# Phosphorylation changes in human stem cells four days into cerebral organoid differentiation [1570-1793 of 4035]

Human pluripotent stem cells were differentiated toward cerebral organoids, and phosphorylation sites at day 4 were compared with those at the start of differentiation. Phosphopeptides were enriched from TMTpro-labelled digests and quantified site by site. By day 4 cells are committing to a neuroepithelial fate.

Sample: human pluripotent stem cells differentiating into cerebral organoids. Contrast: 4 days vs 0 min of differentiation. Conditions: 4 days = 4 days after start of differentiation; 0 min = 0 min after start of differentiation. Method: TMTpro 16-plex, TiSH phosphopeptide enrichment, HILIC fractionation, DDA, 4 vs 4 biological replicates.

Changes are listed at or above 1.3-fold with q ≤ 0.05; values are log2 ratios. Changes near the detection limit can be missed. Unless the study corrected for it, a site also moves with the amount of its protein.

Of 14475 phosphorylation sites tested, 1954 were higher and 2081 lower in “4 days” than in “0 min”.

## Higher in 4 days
GRIP1 T972 [Q9Y3R0]: +0.8; KIF4A S815 [O95239]: +0.8; PPP1R18 S125 [Q6NYC8]: +0.8; FAM110B S95 [Q8TC76]: +0.8; SRGAP2 S427 [O75044]: +0.8; FOXK1 S445 [P85037]: +0.8; PALLD S1104 [Q8WX93]: +0.8; NES S1128 [P48681]: +0.8; DST S3968 [Q03001]: +0.8; PPFIA1 T572 [Q13136]: +0.8; NEBL S953 [O76041]: +0.8; KMT2E S845 [Q8IZD2]: +0.8; SRRM1 S465 [Q8IYB3]: +0.8; IFT43 S78 [Q96FT9]: +0.8; RREB1 S1167 [Q92766]: +0.8; FYTTD1 S118 [Q96QD9]: +0.8; AFF4 S703 [Q9UHB7]: +0.8; AJUBA S119 [Q96IF1]: +0.8; CIRBP S152 [Q14011]: +0.8; PBX2 S330 [P40425]: +0.8; ZBTB17 S120 [Q13105]: +0.8; BCAS3 S869 [Q9H6U6]: +0.8; MAP1A S1326 [P78559]: +0.8; DTNB S608 [O60941]: +0.8.
CAPZA2 S9 [P47755]: +0.8; HNRNPUL2 S185 [Q1KMD3]: +0.8; PRKAA1 S496 [Q13131]: +0.8; NES S702 [P48681]: +0.8; HMGN1 S86 [P05114]: +0.8; RSF1 S227 [Q96T23]: +0.8; KIF7 S895 [Q2M1P5]: +0.8; PLEKHO2 T364 [Q8TD55]: +0.8; AKAP12 T548 [Q02952]: +0.8; ZNF316 S112 [A6NFI3]: +0.8; MAP1B S1779 [P46821]: +0.8; AKAP12 S364 [Q02952]: +0.8; PALLD S893 [Q8WX93]: +0.8; PHF6 S154 [Q8IWS0]: +0.8; ZNF768 S125 [Q9H5H4]: +0.8; HNRNPR S23 [O43390]: +0.8; AHDC1 S1064 [Q5TGY3]: +0.8; AKAP12 S544 [Q02952]: +0.8; SASH1 S90 [O94885]: +0.8; TOP2B T1403 [Q02880]: +0.8; RRP12 S1284 [Q5JTH9]: +0.8; MPRIP T542 [Q6WCQ1]: +0.8; KLF3 S250 [P57682]: +0.8; GNG12 S7 [Q9UBI6]: +0.8.
TRAK1 S719 [Q9UPV9]: +0.8; FEZ2 T206 [Q9UHY8]: +0.8; PKP4 T445 [Q99569]: +0.8; EPB41 S191 [P11171]: +0.8; PALM S124 [O75781]: +0.8; HNRNPH1 T107 [P31943]: +0.8; AKAP12 S371 [Q02952]: +0.8; SARM1 S54 [Q6SZW1]: +0.8; SLC12A6 S32 [Q9UHW9]: +0.8; NF1 S2599 [P21359]: +0.8; HECW2 S48 [Q9P2P5]: +0.8; ARFGAP3 S231 [Q9NP61]: +0.8; ACIN1 S206 [Q9UKV3]: +0.8; HNRNPUL2 S161 [Q1KMD3]: +0.8; CRTC3 S164 [Q6UUV7]: +0.8; EPB41 S188 [P11171]: +0.8; DNMBP S1258 [Q6XZF7]: +0.8; MAP4 T97 [P27816]: +0.8; FAM110B S301 [Q8TC76]: +0.8; ZNF608 T1159 [Q9ULD9]: +0.8; CLASP1 S649 [Q7Z460]: +0.8; PRDM10 S424 [Q9NQV6]: +0.8; NUCKS1 S223 [Q9H1E3]: +0.8; HP1BP3 S156 [Q5SSJ5]: +0.8.
TRIM28 S683 [Q13263]: +0.8; MED1 S1433 [Q15648]: +0.8; TLE4 S273 [Q04727]: +0.8; BCORL1 S1753 [Q5H9F3]: +0.8; CCDC88A S1717 [Q3V6T2]: +0.8; EFNB1 S281 [P98172]: +0.8; YEATS2 S157 [Q9ULM3]: +0.8; RAVER1 S17 [Q8IY67]: +0.8; FGF13 S208 [Q92913]: +0.8; VASH1 S313 [Q7L8A9]: +0.8; TCF12 S559 [Q99081]: +0.8; SALL4 S719 [Q9UJQ4]: +0.8; GNG12 T5 [Q9UBI6]: +0.8; ZNF641 S356 [Q96N77]: +0.8; RANBP3 S126 [Q9H6Z4]: +0.8; XPR1 T690 [Q9UBH6]: +0.8; TP53BP1 T548 [Q12888]: +0.8; GAB2 S223 [Q9UQC2]: +0.8; NSD2 S121 [O96028]: +0.8; BABAM1 T27 [Q9NWV8]: +0.8; WDR37 S24 [Q9Y2I8]: +0.8; FHOD3 S763 [Q2V2M9]: +0.8; OTX2 S282 [P32243]: +0.8; AMOTL2 S540 [Q9Y2J4]: +0.8.
KIAA1217 T1793 [Q5T5P2]: +0.8; GTF2F1 T446 [P35269]: +0.8; ZDHHC5 S380 [Q9C0B5]: +0.8; SRCIN1 S165 [Q9C0H9]: +0.8; KLF3 T253 [P57682]: +0.8; THRAP3 T487 [Q9Y2W1]: +0.8; SHROOM3 S910 [Q8TF72]: +0.8; NAV1 S1253 [Q8NEY1]: +0.8; KLF3 S92 [P57682]: +0.8; PHLDB2 S204 [Q86SQ0]: +0.8; SIN3A S1112 [Q96ST3]: +0.8; MAP1B S1076 [P46821]: +0.8; ZC3H18 S78 [Q86VM9]: +0.8; EPB41L1 S782 [Q9H4G0]: +0.8; FAM118A S357 [Q9NWS6]: +0.8.

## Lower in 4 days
CCNL2 S427 [Q96S94]: -0.8; MAGI1 S1379 [Q96QZ7]: -0.8; HRC S145 [P23327]: -0.8; BICD1 S570 [Q96G01]: -0.8; RESF1 S1744 [Q9HCM1]: -0.8; SLC38A1 S52 [Q9H2H9]: -0.8; WDR55 S14 [Q9H6Y2]: -0.8; LRIG1 S1069 [Q96JA1]: -0.8; PKMYT1 T455 [Q99640]: -0.8; NAV1 S322 [Q8NEY1]: -0.8; TLN1 S417 [Q9Y490]: -0.8; PSMA5 S16 [P28066]: -0.8; DNMT3B S82 [Q9UBC3]: -0.8; USP54 S632 [Q70EL1]: -0.8.
RAB34 S13 [A0A1C7CYW6]: -0.8; FOXO1 S298 [Q12778]: -0.8; NOP2 S786 [P46087]: -0.8; MAP7 S181 [Q14244]: -0.8; INO80E T90 [Q8NBZ0]: -0.8; SPAG9 T226 [O60271]: -0.8; FAM169A S399 [Q9Y6X4]: -0.8; PRR36 S32 [Q9H6K5]: -0.8; BNC2 S403 [Q6ZN30]: -0.8; YTHDC1 S294 [Q96MU7]: -0.8; MTCL1 S1541 [Q9Y4B5]: -0.8; MARCKS S26 [P29966]: -0.8; RANBP2 T2613 [P49792]: -0.8; TCOF1 S1257 [Q13428]: -0.8.
KPNA2 S62 [P52292]: -0.8; ADD2 S693 [P35612]: -0.8; RAB11FIP5 S296 [Q9BXF6]: -0.8; CLDN6 S212 [P56747]: -0.8; ZNF592 S460 [Q92610]: -0.8; TCOF1 S1350 [Q13428]: -0.8; CGN S155 [Q9P2M7]: -0.8; FAM208B S1756 [A0A2R8YH03]: -0.8; MAP7D2 S315 [Q96T17]: -0.8; TMEM106B S33 [Q9NUM4]: -0.8; KATNIP S777 [O60303]: -0.8; GOLM1 S360 [Q8NBJ4]: -0.8; RRBP1 S583 [Q9P2E9]: -0.8; RSL1D1 T375 [O76021]: -0.8.
ANKLE2 T751 [Q86XL3]: -0.8; GSE1 S857 [Q14687]: -0.8; METAP2 S74 [P50579]: -0.8; LARP1B S90 [Q659C4]: -0.8; CDC20 S41 [Q12834]: -0.8; FLNA T2336 [P21333]: -0.8; SLC4A8 S1050 [Q2Y0W8]: -0.8; HUWE1 T2366 [Q7Z6Z7]: -0.8; AKAP1 S444 [Q92667]: -0.8; PPP1R13L S113 [Q8WUF5]: -0.8; TJP1 T589 [Q07157]: -0.8; MIS18BP1 T1087 [Q6P0N0]: -0.8; TJP2 S174 [Q9UDY2]: -0.8; L1TD1 S797 [Q5T7N2]: -0.8.
DNAJB14 S69 [Q8TBM8]: -0.8; ANK3 T4332 [Q12955]: -0.8; CNKSR2 S325 [Q8WXI2]: -0.8; GOLGB1 S139 [Q14789]: -0.8; FHOD1 S523 [Q9Y613]: -0.8; THRAP3 S600 [Q9Y2W1]: -0.8; RAB11FIP1 S280 [Q6WKZ4]: -0.8; SRRM2 S1712 [Q9UQ35]: -0.8; KRT8 S39 [P05787]: -0.8; SLC45A4 S732 [Q5BKX6]: -0.8; MAP4K4 S715 [O95819]: -0.8; PKN1 S562 [Q16512]: -0.8; CEP170B S361 [J3KQR7]: -0.8; MYBBP1A S1163 [Q9BQG0]: -0.8.
MKI67 S1983 [P46013]: -0.8; CKB S199 [P12277]: -0.8; BAIAP2L1 T276 [Q9UHR4]: -0.8; EDC3 T173 [Q96F86]: -0.8; BCL9L S21 [Q86UU0]: -0.8; DTNA S662 [Q9Y4J8]: -0.8; DLGAP1 S169 [O14490]: -0.8; CCDC6 S52 [Q16204]: -0.8; NCL T76 [P19338]: -0.8; SYAP1 S313 [Q96A49]: -0.8; SRRM2 S510 [Q9UQ35]: -0.8; EPB41L3 T469 [Q9Y2J2]: -0.8; DENND4B S736 [O75064]: -0.8; KRT8 S24 [P05787]: -0.8.
CAP1 S34 [Q01518]: -0.8; FGD5 S632 [Q6ZNL6]: -0.8; TJP3 S856 [O95049]: -0.8; MIS18BP1 S365 [Q6P0N0]: -0.8; OSBPL10 S64 [Q9BXB5]: -0.8; TJP2 S163 [Q9UDY2]: -0.8; NUP153 T699 [P49790]: -0.8; SH3PXD2A S333 [H0Y507]: -0.8; TEX10 T29 [Q9NXF1]: -0.8; CDC20 S104 [Q12834]: -0.8; SLC38A1 S56 [Q9H2H9]: -0.8; MTCL1 S776 [Q9Y4B5]: -0.8; HRC S431 [P23327]: -0.8; OTUD7A S726 [Q8TE49]: -0.8.
ZNF687 T432 [Q8N1G0]: -0.8; SRRM2 S1713 [Q9UQ35]: -0.8; HSPB1 S82 [P04792]: -0.8; BCOR S1410 [Q6W2J9]: -0.8; ARPP19 S23 [P56211]: -0.8; OSBPL11 T27 [Q9BXB4]: -0.8; PDZD2 S1270 [O15018]: -0.8; DYNC1LI2 S194 [O43237]: -0.8; DNTTIP1 S161 [Q9H147]: -0.8; PLCB3 S474 [Q01970]: -0.8; REPS2 S550 [Q8NFH8]: -0.8; ASCC3 T2197 [Q8N3C0]: -0.8; DOCK9 S927 [Q9BZ29]: -0.8; BRAP S117 [Q7Z569]: -0.8.
MARCKS S46 [P29966]: -0.8.